**Laminin subunit beta-3 (Lamb3) in Rattus norvegicus**

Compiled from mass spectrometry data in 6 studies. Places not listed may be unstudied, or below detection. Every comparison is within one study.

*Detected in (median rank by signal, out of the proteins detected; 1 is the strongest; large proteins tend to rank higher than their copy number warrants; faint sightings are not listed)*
- lung: #1500 of 7600 (2 studies, 670 to 2400)
- cardiomyocytes: #1400 of 4700 (2 studies, 630 to 2100)
- atrial cardiomyocytes: #2400 of 4400 (1 study)
- prostate: #2500 of 3900 (1 study)

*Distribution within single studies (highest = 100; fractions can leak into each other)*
- lung 100, skeletal muscle 20, testis 16